Saccharomyces cerevisiae VPS45 – Vacuolar protein sorting-associated protein 45

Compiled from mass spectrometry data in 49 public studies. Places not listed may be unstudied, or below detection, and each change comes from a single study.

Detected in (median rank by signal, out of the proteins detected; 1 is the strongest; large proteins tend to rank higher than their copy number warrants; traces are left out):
• cultured cells  #1800 of 3500 (45 studies, middle half 1300 to 2100)

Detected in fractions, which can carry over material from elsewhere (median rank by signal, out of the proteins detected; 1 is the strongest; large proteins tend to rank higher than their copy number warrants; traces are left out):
• cultured cells, crude membranes  #210 of 3500 (1 study)
• cultured cells, carbonate-washed membranes  #320 of 2900 (1 study)
• cultured cells, chromatin  #900 of 4000 (1 study)
• cultured cells, 24,000 g pellet  #900 of 3400 (1 study)
• cultured cells, insoluble fraction  #920 of 3300 (1 study)
• cultured cells, 12,000 g pellet  #1100 of 3600 (1 study)

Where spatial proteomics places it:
• Golgi apparatus (UniProt gives cytoplasm and vacuole)  yeast cells

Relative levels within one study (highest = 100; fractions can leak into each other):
• fractions of cultured cells: crude membranes 100, carbonate-washed membranes 84, ER membranes, Rtn1 immunoisolation 63, whole 40
• fractions of cultured cells: 24,000 g pellet 100, 12,000 g pellet 91, 78,000 g pellet 35, 6,000 g pellet 34, down to cytosol 2

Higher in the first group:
• tunicamycin (4 h) vs untreated — wild-type Saccharomyces cerevisiae cells grown in SCD medium — 1.9-fold (n=4)
• nitrogen limitation (C/N 50) vs carbon limitation — Saccharomyces cerevisiae chemostat cultures at dilution rate 0.2 per hour — 1.4-fold (n=2)
• 8 mM DTT (2 h) vs untreated — whole-cell homogenate of Saccharomyces cerevisiae (strain SSY122) cells grown in SCD medium — 1.8-fold (n=3)
• 2 ug/ml tunicamycin (3 h) vs untreated — whole-cell homogenate of Saccharomyces cerevisiae (strain SSY122) cells grown in SCD medium — 1.6-fold (n=3)

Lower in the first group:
• desiccated and rehydrated soluble fraction vs total lysate — clarified lysate of Saccharomyces cerevisiae BY4742 cells from log-phase culture — 1.5-fold (n=3)

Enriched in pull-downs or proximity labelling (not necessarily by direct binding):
• ALFA-tagged Lcb1 lacking transmembrane helix 1 pull-down vs untagged control pull-down — anti-ALFA pull-downs from Saccharomyces cerevisiae cells — 2.6-fold (n=3)

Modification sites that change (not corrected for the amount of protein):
• S22 phosphorylation (P38932): 8 days of starvation vs exponential growth, both untreated — Saccharomyces cerevisiae cells grown in SD medium — quantified only in day 8 untreated (n=3)